== Insoluble proteome of E. coli ΔmetC expressing plasmid-borne metC in minimal medium (rows 1–209 of 2090) ==

E. coli lacking metC, the cystathionine beta-lyase gene needed to make methionine, was complemented with the natural metC gene from a plasmid and grown in minimal medium to stationary phase. This page covers the insoluble fraction, the material left after the soluble proteins were removed, which holds membranes and aggregated proteins.

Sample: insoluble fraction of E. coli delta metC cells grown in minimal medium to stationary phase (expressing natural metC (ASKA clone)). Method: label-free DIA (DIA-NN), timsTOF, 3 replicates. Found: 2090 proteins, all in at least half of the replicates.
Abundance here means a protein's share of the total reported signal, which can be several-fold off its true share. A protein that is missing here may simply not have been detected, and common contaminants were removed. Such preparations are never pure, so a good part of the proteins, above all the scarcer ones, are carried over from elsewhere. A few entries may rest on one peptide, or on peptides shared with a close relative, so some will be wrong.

{"Rank": 1, "Symbol": "cspA", "Description": "Cold shock protein CspA", "Amount (%)": 1.5}
{"Rank": 2, "Symbol": "tufA", "Description": "Elongation factor Tu 1", "Amount (%)": 1.3}
{"Rank": 3, "Symbol": "lpp", "Description": "Major outer membrane lipoprotein Lpp", "Amount (%)": 1.2}
{"Rank": 4, "Symbol": "metC", "Description": "Cystathionine beta-lyase MetC", "Amount (%)": 1.2}
{"Rank": 5, "Symbol": "atpA", "Description": "ATP synthase subunit alpha", "Amount (%)": 1.2}
{"Rank": 6, "Symbol": "ompT", "Description": "Protease 7", "Amount (%)": 1.1}
{"Rank": 7, "Symbol": "zinT", "Description": "Metal-binding protein ZinT", "Amount (%)": 1.1}
{"Rank": 8, "Symbol": "atpD", "Description": "ATP synthase subunit beta", "Amount (%)": 1}
{"Rank": 9, "Symbol": "rplL", "Description": "Large ribosomal subunit protein bL12", "Amount (%)": 0.97}
{"Rank": 10, "Symbol": "hupA", "Description": "DNA-binding protein HU-alpha", "Amount (%)": 0.91}
{"Rank": 11, "Symbol": "gapA", "Description": "Glyceraldehyde-3-phosphate dehydrogenase A", "Amount (%)": 0.9}
{"Rank": 12, "Symbol": "skp", "Description": "Chaperone protein Skp", "Amount (%)": 0.89}
{"Rank": 13, "Symbol": "cirA", "Description": "Colicin I receptor", "Amount (%)": 0.88}
{"Rank": 14, "Symbol": "znuA", "Description": "High-affinity zinc uptake system protein ZnuA", "Amount (%)": 0.85}
{"Rank": 15, "Symbol": "cspC", "Description": "Cold shock-like protein CspC", "Amount (%)": 0.84}
{"Rank": 16, "Symbol": "adhE", "Description": "Bifunctional aldehyde-alcohol dehydrogenase AdhE", "Amount (%)": 0.8}
{"Rank": 17, "Symbol": "ompA", "Description": "Outer membrane protein A", "Amount (%)": 0.79}
{"Rank": 18, "Symbol": "yncE", "Description": "Uncharacterized protein YncE", "Amount (%)": 0.78}
{"Rank": 19, "Symbol": "livJ", "Description": "Leu/Ile/Val-binding protein", "Amount (%)": 0.74}
{"Rank": 20, "Symbol": "fabZ", "Description": "3-hydroxyacyl-[acyl-carrier-protein] dehydratase FabZ", "Amount (%)": 0.74}
{"Rank": 21, "Symbol": "acpP", "Description": "Acyl carrier protein", "Amount (%)": 0.73}
{"Rank": 22, "Symbol": "metQ", "Description": "D-methionine-binding lipoprotein MetQ", "Amount (%)": 0.73}
{"Rank": 23, "Symbol": "mdh", "Description": "Malate dehydrogenase", "Amount (%)": 0.68}
{"Rank": 24, "Symbol": "rplA", "Description": "Large ribosomal subunit protein uL1", "Amount (%)": 0.68}
{"Rank": 25, "Symbol": "ahpC", "Description": "Alkyl hydroperoxide reductase C", "Amount (%)": 0.64}
{"Rank": 26, "Symbol": "grcA", "Description": "Autonomous glycyl radical cofactor", "Amount (%)": 0.59}
{"Rank": 27, "Symbol": "rplU", "Description": "Large ribosomal subunit protein bL21", "Amount (%)": 0.56}
{"Rank": 28, "Symbol": "rpsQ", "Description": "Small ribosomal subunit protein uS17", "Amount (%)": 0.55}
{"Rank": 29, "Symbol": "rplI", "Description": "Large ribosomal subunit protein bL9", "Amount (%)": 0.54}
{"Rank": 30, "Symbol": "rplD", "Description": "Large ribosomal subunit protein uL4", "Amount (%)": 0.54}
{"Rank": 31, "Symbol": "rpsP", "Description": "Small ribosomal subunit protein bS16", "Amount (%)": 0.5}
{"Rank": 32, "Symbol": "crr", "Description": "PTS system glucose-specific EIIA component", "Amount (%)": 0.49}
{"Rank": 33, "Symbol": "rplY", "Description": "Large ribosomal subunit protein bL25", "Amount (%)": 0.47}
{"Rank": 34, "Symbol": "hns", "Description": "DNA-binding protein H-NS", "Amount (%)": 0.46}
{"Rank": 35, "Symbol": "rpmD", "Description": "Large ribosomal subunit protein uL30", "Amount (%)": 0.44}
{"Rank": 36, "Symbol": "pliG", "Description": "Inhibitor of g-type lysozyme", "Amount (%)": 0.43}
{"Rank": 37, "Symbol": "yajG", "Description": "Uncharacterized lipoprotein YajG", "Amount (%)": 0.43}
{"Rank": 38, "Symbol": "rpsJ", "Description": "Small ribosomal subunit protein uS10", "Amount (%)": 0.43}
{"Rank": 39, "Symbol": "oppA", "Description": "Periplasmic oligopeptide-binding protein OppA", "Amount (%)": 0.42}
{"Rank": 40, "Symbol": "fkpA", "Description": "FKBP-type peptidyl-prolyl cis-trans isomerase FkpA", "Amount (%)": 0.42}
{"Rank": 41, "Symbol": "groES", "Description": "Co-chaperonin GroES", "Amount (%)": 0.41}
{"Rank": 42, "Symbol": "ykgM", "Description": "Large ribosomal subunit protein bL31B", "Amount (%)": 0.41}
{"Rank": 43, "Symbol": "cspB", "Description": "Cold shock-like protein CspB", "Amount (%)": 0.41}
{"Rank": 44, "Symbol": "rplC", "Description": "Large ribosomal subunit protein uL3", "Amount (%)": 0.41}
{"Rank": 45, "Symbol": "pyrB", "Description": "Aspartate carbamoyltransferase catalytic subunit", "Amount (%)": 0.4}
{"Rank": 46, "Symbol": "rplE", "Description": "Large ribosomal subunit protein uL5", "Amount (%)": 0.4}
{"Rank": 47, "Symbol": "gpmA", "Description": "2,3-bisphosphoglycerate-dependent phosphoglycerate mutase", "Amount (%)": 0.39}
{"Rank": 48, "Symbol": "rpsA", "Description": "Small ribosomal subunit protein bS1", "Amount (%)": 0.38}
{"Rank": 49, "Symbol": "atpG", "Description": "ATP synthase gamma chain", "Amount (%)": 0.38}
{"Rank": 50, "Symbol": "tsf", "Description": "Elongation factor Ts", "Amount (%)": 0.37}
{"Rank": 51, "Symbol": "cspE", "Description": "Cold shock-like protein CspE", "Amount (%)": 0.37}
{"Rank": 52, "Symbol": "rplJ", "Description": "Large ribosomal subunit protein uL10", "Amount (%)": 0.36}
{"Rank": 53, "Symbol": "rpsE", "Description": "Small ribosomal subunit protein uS5", "Amount (%)": 0.35}
{"Rank": 54, "Symbol": "ydgH", "Description": "Protein YdgH", "Amount (%)": 0.35}
{"Rank": 55, "Symbol": "tpx", "Description": "Thiol peroxidase", "Amount (%)": 0.35}
{"Rank": 56, "Symbol": "cysK", "Description": "Cysteine synthase A", "Amount (%)": 0.35}
{"Rank": 57, "Symbol": "sdhA", "Description": "Succinate dehydrogenase flavoprotein subunit", "Amount (%)": 0.35}
{"Rank": 58, "Symbol": "fiu", "Description": "Catecholate siderophore receptor Fiu", "Amount (%)": 0.35}
{"Rank": 59, "Symbol": "eno", "Description": "Enolase", "Amount (%)": 0.34}
{"Rank": 60, "Symbol": "kbp", "Description": "Potassium binding protein Kbp", "Amount (%)": 0.34}
{"Rank": 61, "Symbol": "rplM", "Description": "Large ribosomal subunit protein uL13", "Amount (%)": 0.33}
{"Rank": 62, "Symbol": "ecnB", "Description": "Entericidin B", "Amount (%)": 0.32}
{"Rank": 63, "Symbol": "pgk", "Description": "Phosphoglycerate kinase", "Amount (%)": 0.32}
{"Rank": 64, "Symbol": "dacC", "Description": "D-alanyl-D-alanine carboxypeptidase DacC", "Amount (%)": 0.32}
{"Rank": 65, "Symbol": "ridA", "Description": "2-iminobutanoate/2-iminopropanoate deaminase", "Amount (%)": 0.32}
{"Rank": 66, "Symbol": "ibpA", "Description": "Small heat shock protein IbpA", "Amount (%)": 0.3}
{"Rank": 67, "Symbol": "yqjD", "Description": "Uncharacterized protein YqjD", "Amount (%)": 0.3}
{"Rank": 68, "Symbol": "mdoG", "Description": "Glucans biosynthesis protein G", "Amount (%)": 0.29}
{"Rank": 69, "Symbol": "slyB", "Description": "Outer membrane lipoprotein SlyB", "Amount (%)": 0.29}
{"Rank": 70, "Symbol": "rplV", "Description": "Large ribosomal subunit protein uL22", "Amount (%)": 0.29}
{"Rank": 71, "Symbol": "pyrI", "Description": "Aspartate carbamoyltransferase regulatory chain", "Amount (%)": 0.27}
{"Rank": 72, "Symbol": "ihfA", "Description": "Integration host factor subunit alpha", "Amount (%)": 0.27}
{"Rank": 73, "Symbol": "atpH", "Description": "ATP synthase subunit delta", "Amount (%)": 0.27}
{"Rank": 74, "Symbol": "lacI", "Description": "Lactose operon repressor", "Amount (%)": 0.27}
{"Rank": 75, "Symbol": "dppA", "Description": "Dipeptide-binding protein", "Amount (%)": 0.27}
{"Rank": 76, "Symbol": "nlpA", "Description": "Lipoprotein 28", "Amount (%)": 0.27}
{"Rank": 77, "Symbol": "rplF", "Description": "Large ribosomal subunit protein uL6", "Amount (%)": 0.27}
{"Rank": 78, "Symbol": "bamD", "Description": "Outer membrane protein assembly factor BamD", "Amount (%)": 0.27}
{"Rank": 79, "Symbol": "ynfB", "Description": "UPF0482 protein YnfB", "Amount (%)": 0.26}
{"Rank": 80, "Symbol": "rplX", "Description": "Large ribosomal subunit protein uL24", "Amount (%)": 0.26}
{"Rank": 81, "Symbol": "groEL", "Description": "Chaperonin GroEL", "Amount (%)": 0.26}
{"Rank": 82, "Symbol": "rpmC", "Description": "Large ribosomal subunit protein uL29", "Amount (%)": 0.26}
{"Rank": 83, "Symbol": "yjeI", "Description": "Uncharacterized protein YjeI", "Amount (%)": 0.26}
{"Rank": 84, "Symbol": "bamA", "Description": "Outer membrane protein assembly factor BamA", "Amount (%)": 0.25}
{"Rank": 85, "Symbol": "icd", "Description": "Isocitrate dehydrogenase [NADP]", "Amount (%)": 0.25}
{"Rank": 86, "Symbol": "degP", "Description": "Periplasmic serine endoprotease DegP", "Amount (%)": 0.25}
{"Rank": 87, "Symbol": "mscS", "Description": "Small-conductance mechanosensitive channel", "Amount (%)": 0.25}
{"Rank": 88, "Symbol": "pyrD", "Description": "Dihydroorotate dehydrogenase (quinone)", "Amount (%)": 0.25}
{"Rank": 89, "Symbol": "cspG", "Description": "Cold shock-like protein CspG", "Amount (%)": 0.25}
{"Rank": 90, "Symbol": "livF", "Description": "High-affinity branched-chain amino acid transport ATP-binding protein LivF", "Amount (%)": 0.25}
{"Rank": 91, "Symbol": "tcyJ", "Description": "L-cystine-binding protein TcyJ", "Amount (%)": 0.24}
{"Rank": 92, "Symbol": "pntA", "Description": "NAD(P) transhydrogenase subunit alpha", "Amount (%)": 0.24}
{"Rank": 93, "Symbol": "pntB", "Description": "NAD(P) transhydrogenase subunit beta", "Amount (%)": 0.24}
{"Rank": 94, "Symbol": "ydgA", "Description": "Protein YdgA", "Amount (%)": 0.24}
{"Rank": 95, "Symbol": "rpsR", "Description": "Small ribosomal subunit protein bS18", "Amount (%)": 0.23}
{"Rank": 96, "Symbol": "rplQ", "Description": "Large ribosomal subunit protein bL17", "Amount (%)": 0.23}
{"Rank": 97, "Symbol": "hupB", "Description": "DNA-binding protein HU-beta", "Amount (%)": 0.23}
{"Rank": 98, "Symbol": "tolB", "Description": "Tol-Pal system protein TolB", "Amount (%)": 0.23}
{"Rank": 99, "Symbol": "trxA", "Description": "Thioredoxin 1", "Amount (%)": 0.23}
{"Rank": 100, "Symbol": "psd", "Description": "Phosphatidylserine decarboxylase proenzyme", "Amount (%)": 0.23}
{"Rank": 101, "Symbol": "glyA", "Description": "Serine hydroxymethyltransferase", "Amount (%)": 0.23}
{"Rank": 102, "Symbol": "ompF", "Description": "Outer membrane porin F", "Amount (%)": 0.22}
{"Rank": 103, "Symbol": "glnH", "Description": "Glutamine-binding periplasmic protein", "Amount (%)": 0.22}
{"Rank": 104, "Symbol": "tig", "Description": "Trigger factor", "Amount (%)": 0.22}
{"Rank": 105, "Symbol": "dolP", "Description": "Outer membrane lipoprotein DolP", "Amount (%)": 0.22}
{"Rank": 106, "Symbol": "aceA", "Description": "Isocitrate lyase", "Amount (%)": 0.22}
{"Rank": 107, "Symbol": "rplO", "Description": "Large ribosomal subunit protein uL15", "Amount (%)": 0.22}
{"Rank": 108, "Symbol": "rpsH", "Description": "Small ribosomal subunit protein uS8", "Amount (%)": 0.22}
{"Rank": 109, "Symbol": "rpsB", "Description": "Small ribosomal subunit protein uS2", "Amount (%)": 0.21}
{"Rank": 110, "Symbol": "ygiW", "Description": "Protein YgiW", "Amount (%)": 0.21}
{"Rank": 111, "Symbol": "ydfZ", "Description": "Putative selenoprotein YdfZ", "Amount (%)": 0.21}
{"Rank": 112, "Symbol": "acrA", "Description": "Multidrug efflux pump subunit AcrA", "Amount (%)": 0.21}
{"Rank": 113, "Symbol": "manX", "Description": "PTS system mannose-specific EIIAB component", "Amount (%)": 0.21}
{"Rank": 114, "Symbol": "rpsF", "Description": "Small ribosomal subunit protein bS6", "Amount (%)": 0.21}
{"Rank": 115, "Symbol": "rplS", "Description": "Large ribosomal subunit protein bL19", "Amount (%)": 0.21}
{"Rank": 116, "Symbol": "fusA", "Description": "Elongation factor G", "Amount (%)": 0.2}
{"Rank": 117, "Symbol": "ftsH", "Description": "ATP-dependent zinc metalloprotease FtsH", "Amount (%)": 0.2}
{"Rank": 118, "Symbol": "asd", "Description": "Aspartate-semialdehyde dehydrogenase", "Amount (%)": 0.2}
{"Rank": 119, "Symbol": "rpmB", "Description": "Large ribosomal subunit protein bL28", "Amount (%)": 0.2}
{"Rank": 120, "Symbol": "rpsC", "Description": "Small ribosomal subunit protein uS3", "Amount (%)": 0.2}
{"Rank": 121, "Symbol": "hisJ", "Description": "Histidine-binding periplasmic protein", "Amount (%)": 0.19}
{"Rank": 122, "Symbol": "livK", "Description": "Leucine-specific-binding protein", "Amount (%)": 0.19}
{"Rank": 123, "Symbol": "tabA", "Description": "Toxin-antitoxin biofilm protein TabA", "Amount (%)": 0.19}
{"Rank": 124, "Symbol": "adk", "Description": "Adenylate kinase", "Amount (%)": 0.19}
{"Rank": 125, "Symbol": "rpoA", "Description": "DNA-directed RNA polymerase subunit alpha", "Amount (%)": 0.19}
{"Rank": 126, "Symbol": "ybhC", "Description": "Putative acyl-CoA thioester hydrolase YbhC", "Amount (%)": 0.19}
{"Rank": 127, "Symbol": "rpsG", "Description": "Small ribosomal subunit protein uS7", "Amount (%)": 0.19}
{"Rank": 128, "Symbol": "osmY", "Description": "Osmotically-inducible protein Y", "Amount (%)": 0.19}
{"Rank": 129, "Symbol": "ppa", "Description": "Inorganic pyrophosphatase", "Amount (%)": 0.18}
{"Rank": 130, "Symbol": "atpF", "Description": "ATP synthase subunit b", "Amount (%)": 0.18}
{"Rank": 131, "Symbol": "rpsD", "Description": "Small ribosomal subunit protein uS4", "Amount (%)": 0.18}
{"Rank": 132, "Symbol": "hflK", "Description": "Modulator of FtsH protease HflK", "Amount (%)": 0.18}
{"Rank": 133, "Symbol": "zapB", "Description": "Cell division protein ZapB", "Amount (%)": 0.18}
{"Rank": 134, "Symbol": "dnaK", "Description": "Chaperone protein DnaK", "Amount (%)": 0.18}
{"Rank": 135, "Symbol": "yhiI", "Description": "Uncharacterized protein YhiI", "Amount (%)": 0.18}
{"Rank": 136, "Symbol": "grpE", "Description": "Protein GrpE", "Amount (%)": 0.18}
{"Rank": 137, "Symbol": "fabB", "Description": "3-oxoacyl-[acyl-carrier-protein] synthase 1", "Amount (%)": 0.18}
{"Rank": 138, "Symbol": "purA", "Description": "Adenylosuccinate synthetase", "Amount (%)": 0.17}
{"Rank": 139, "Symbol": "gnsB", "Description": "Protein GnsB", "Amount (%)": 0.17}
{"Rank": 140, "Symbol": "rpsO", "Description": "Small ribosomal subunit protein uS15", "Amount (%)": 0.17}
{"Rank": 141, "Symbol": "metK", "Description": "S-adenosylmethionine synthase", "Amount (%)": 0.17}
{"Rank": 142, "Symbol": "dacA", "Description": "D-alanyl-D-alanine carboxypeptidase DacA", "Amount (%)": 0.17}
{"Rank": 143, "Symbol": "fepA", "Description": "Ferrienterobactin receptor", "Amount (%)": 0.17}
{"Rank": 144, "Symbol": "rpsM", "Description": "Small ribosomal subunit protein uS13", "Amount (%)": 0.17}
{"Rank": 145, "Symbol": "grxD", "Description": "Glutaredoxin 4", "Amount (%)": 0.16}
{"Rank": 146, "Symbol": "frr", "Description": "Ribosome-recycling factor", "Amount (%)": 0.16}
{"Rank": 147, "Symbol": "livG", "Description": "High-affinity branched-chain amino acid transport ATP-binding protein LivG", "Amount (%)": 0.16}
{"Rank": 148, "Symbol": "yggX", "Description": "Probable Fe(2+)-trafficking protein", "Amount (%)": 0.16}
{"Rank": 149, "Symbol": "rplN", "Description": "Large ribosomal subunit protein uL14", "Amount (%)": 0.16}
{"Rank": 150, "Symbol": "talB", "Description": "Transaldolase B", "Amount (%)": 0.16}
{"Rank": 151, "Symbol": "efeO", "Description": "Iron uptake system component EfeO", "Amount (%)": 0.16}
{"Rank": 152, "Symbol": "upp", "Description": "Uracil phosphoribosyltransferase", "Amount (%)": 0.16}
{"Rank": 153, "Symbol": "sodA", "Description": "Superoxide dismutase [Mn]", "Amount (%)": 0.16}
{"Rank": 154, "Symbol": "ppiD", "Description": "Periplasmic chaperone PpiD", "Amount (%)": 0.16}
{"Rank": 155, "Symbol": "dnaJ", "Description": "Chaperone protein DnaJ", "Amount (%)": 0.16}
{"Rank": 156, "Symbol": "rplK", "Description": "Large ribosomal subunit protein uL11", "Amount (%)": 0.16}
{"Rank": 157, "Symbol": "gnd", "Description": "6-phosphogluconate dehydrogenase, decarboxylating", "Amount (%)": 0.16}
{"Rank": 158, "Symbol": "lrp", "Description": "Leucine-responsive regulatory protein", "Amount (%)": 0.16}
{"Rank": 159, "Symbol": "rplB", "Description": "Large ribosomal subunit protein uL2", "Amount (%)": 0.16}
{"Rank": 160, "Symbol": "yedD", "Description": "Uncharacterized lipoprotein YedD", "Amount (%)": 0.15}
{"Rank": 161, "Symbol": "dapD", "Description": "2,3,4,5-tetrahydropyridine-2,6-dicarboxylate N-succinyltransferase", "Amount (%)": 0.15}
{"Rank": 162, "Symbol": "rpsS", "Description": "Small ribosomal subunit protein uS19", "Amount (%)": 0.15}
{"Rank": 163, "Symbol": "pnp", "Description": "Polyribonucleotide nucleotidyltransferase", "Amount (%)": 0.15}
{"Rank": 164, "Symbol": "infC", "Description": "Translation initiation factor IF-3", "Amount (%)": 0.15}
{"Rank": 165, "Symbol": "sodB", "Description": "Superoxide dismutase [Fe]", "Amount (%)": 0.15}
{"Rank": 166, "Symbol": "serC", "Description": "Phosphoserine aminotransferase", "Amount (%)": 0.15}
{"Rank": 167, "Symbol": "pflB", "Description": "Formate acetyltransferase 1", "Amount (%)": 0.15}
{"Rank": 168, "Symbol": "glnQ", "Description": "Glutamine transport ATP-binding protein GlnQ", "Amount (%)": 0.15}
{"Rank": 169, "Symbol": "metE", "Description": "5-methyltetrahydropteroyltriglutamate--homocysteine methyltransferase", "Amount (%)": 0.15}
{"Rank": 170, "Symbol": "emtA", "Description": "Endo-type membrane-bound lytic murein transglycosylase A", "Amount (%)": 0.15}
{"Rank": 171, "Symbol": "ihfB", "Description": "Integration host factor subunit beta", "Amount (%)": 0.15}
{"Rank": 172, "Symbol": "potD", "Description": "Spermidine/putrescine-binding periplasmic protein", "Amount (%)": 0.15}
{"Rank": 173, "Symbol": "yajC", "Description": "Sec translocon accessory complex subunit YajC", "Amount (%)": 0.15}
{"Rank": 174, "Symbol": "serA", "Description": "D-3-phosphoglycerate dehydrogenase", "Amount (%)": 0.15}
{"Rank": 175, "Symbol": "fabA", "Description": "3-hydroxydecanoyl-[acyl-carrier-protein] dehydratase", "Amount (%)": 0.14}
{"Rank": 176, "Symbol": "accA", "Description": "Acetyl-coenzyme A carboxylase carboxyl transferase subunit alpha", "Amount (%)": 0.14}
{"Rank": 177, "Symbol": "potA", "Description": "Spermidine/putrescine import ATP-binding protein PotA", "Amount (%)": 0.14}
{"Rank": 178, "Symbol": "nuoB", "Description": "NADH-quinone oxidoreductase subunit B", "Amount (%)": 0.14}
{"Rank": 179, "Symbol": "yfgM", "Description": "Ancillary SecYEG translocon subunit", "Amount (%)": 0.14}
{"Rank": 180, "Symbol": "btuB", "Description": "Vitamin B12 transporter BtuB", "Amount (%)": 0.14}
{"Rank": 181, "Symbol": "cysP", "Description": "Thiosulfate-binding protein", "Amount (%)": 0.14}
{"Rank": 182, "Symbol": "ilvC", "Description": "Ketol-acid reductoisomerase (NADP(+))", "Amount (%)": 0.13}
{"Rank": 183, "Symbol": "rne", "Description": "Ribonuclease E", "Amount (%)": 0.13}
{"Rank": 184, "Symbol": "lpdA", "Description": "Dihydrolipoyl dehydrogenase", "Amount (%)": 0.13}
{"Rank": 185, "Symbol": "fbaA", "Description": "Fructose-bisphosphate aldolase class 2", "Amount (%)": 0.13}
{"Rank": 186, "Symbol": "purC", "Description": "Phosphoribosylaminoimidazole-succinocarboxamide synthase", "Amount (%)": 0.13}
{"Rank": 187, "Symbol": "glnB", "Description": "Nitrogen regulatory protein P-II 1", "Amount (%)": 0.13}
{"Rank": 188, "Symbol": "aceE", "Description": "Pyruvate dehydrogenase E1 component", "Amount (%)": 0.13}
{"Rank": 189, "Symbol": "mreB", "Description": "Cell shape-determining protein MreB", "Amount (%)": 0.12}
{"Rank": 190, "Symbol": "rplT", "Description": "Large ribosomal subunit protein bL20", "Amount (%)": 0.12}
{"Rank": 191, "Symbol": "sdhB", "Description": "Succinate dehydrogenase iron-sulfur subunit", "Amount (%)": 0.12}
{"Rank": 192, "Symbol": "yaeH", "Description": "UPF0325 protein YaeH", "Amount (%)": 0.12}
{"Rank": 193, "Symbol": "fimA", "Description": "Type-1 fimbrial protein, A chain", "Amount (%)": 0.12}
{"Rank": 194, "Symbol": "dsbA", "Description": "Thiol:disulfide interchange protein DsbA", "Amount (%)": 0.12}
{"Rank": 195, "Symbol": "atpC", "Description": "ATP synthase epsilon chain", "Amount (%)": 0.12}
{"Rank": 196, "Symbol": "rpmF", "Description": "Large ribosomal subunit protein bL32", "Amount (%)": 0.12}
{"Rank": 197, "Symbol": "slyD", "Description": "FKBP-type peptidyl-prolyl cis-trans isomerase SlyD", "Amount (%)": 0.12}
{"Rank": 198, "Symbol": "potF", "Description": "Putrescine-binding periplasmic protein PotF", "Amount (%)": 0.12}
{"Rank": 199, "Symbol": "ppiB", "Description": "Peptidyl-prolyl cis-trans isomerase B", "Amount (%)": 0.12}
{"Rank": 200, "Symbol": "pal", "Description": "Peptidoglycan-associated lipoprotein", "Amount (%)": 0.12}
{"Rank": 201, "Symbol": "fklB", "Description": "FKBP-type 22 kDa peptidyl-prolyl cis-trans isomerase", "Amount (%)": 0.11}
{"Rank": 202, "Symbol": "hemX", "Description": "Protein HemX", "Amount (%)": 0.11}
{"Rank": 203, "Symbol": "artJ", "Description": "ABC transporter arginine-binding protein 1", "Amount (%)": 0.11}
{"Rank": 204, "Symbol": "aspC", "Description": "Aspartate aminotransferase", "Amount (%)": 0.11}
{"Rank": 205, "Symbol": "tpiA", "Description": "Triosephosphate isomerase", "Amount (%)": 0.11}
{"Rank": 206, "Symbol": "gatB", "Description": "PTS system galactitol-specific EIIB component", "Amount (%)": 0.11}
{"Rank": 207, "Symbol": "rpsT", "Description": "Small ribosomal subunit protein bS20", "Amount (%)": 0.11}
{"Rank": 208, "Symbol": "rplR", "Description": "Large ribosomal subunit protein uL18", "Amount (%)": 0.11}
{"Rank": 209, "Symbol": "rplP", "Description": "Large ribosomal subunit protein uL16", "Amount (%)": 0.11}

Membrane proteins are prominent near the top, including the outer membrane lipoprotein Lpp, OmpA, the protease OmpT and ATP synthase subunits, along with the periplasmic chaperone Skp. Ribosomal proteins, cold shock proteins and glycolytic enzymes are also abundant, so this is a crude pellet rather than a clean membrane preparation. The plasmid-expressed MetC is among the most abundant proteins here as well.